Galectin-9 (Lgals9) in Rattus norvegicus

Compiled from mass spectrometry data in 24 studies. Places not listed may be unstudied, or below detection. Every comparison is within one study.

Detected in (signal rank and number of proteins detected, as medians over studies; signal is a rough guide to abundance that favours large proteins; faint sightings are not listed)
intestinal fluid — rank 160 of 480 (1 study)
submandibular gland — rank 1500 of 4700 (1 study)
atrial cardiomyocytes — rank 1600 of 4400 (1 study)
cardiomyocytes — rank 1800 of 5500 (1 study)
liver — rank 1400 of 3400 (11 studies, middle half 1000 to 1600)
heart — rank 2000 of 4600 (3 studies, 760 to 3600)
spleen — rank 1500 of 2600 (1 study)
primary hepatocytes — rank 1400 of 2200 (1 study)
INS-1 832/13 cells — rank 2200 of 3200 (1 study)
kidney — rank 3100 of 5400 (2 studies, 2000 to 4200)
INS-1 cells — rank 3000 of 5000 (1 study)
lung — rank 4300 of 6400 (2 studies, 1700 to 6900)

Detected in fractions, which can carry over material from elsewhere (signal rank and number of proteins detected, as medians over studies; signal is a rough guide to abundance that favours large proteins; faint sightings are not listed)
liver, microsomes — rank 730 of 5400 (1 study)

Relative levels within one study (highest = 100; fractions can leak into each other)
heart 100, liver 34, spleen 14, lung 13, down to kidney 9
microvascular fragment spheroids 100

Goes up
Tbx18 transduction vs GFP transduction, in neonatal rat ventricular myocytes in culture: 3.6× (n=5)

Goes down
angiotumoroid (tumor cells plus microvascular fragments) vs microvascular fragment spheroid, in angiotumoroids of primary rat breast tumor cells co-cultured with adipose-derived microvascular fragments in low-attachment culture vs spheroids of rat adipose-derived microvascular fragments grown in low-attachment culture: quantified only in MVF spheroid (n=4)
morphine (10 mg/kg daily, 10 days) vs saline control, in liver microsomal fraction of adult male Wistar rats: 1.7× (n=3)

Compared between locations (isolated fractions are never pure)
liver vs brain, in Rattus norvegicus: 3.4× higher (n=8, technical repeats)
testis vs liver, both fresh frozen, in Rattus norvegicus: quantified only in liver frozen (n=4)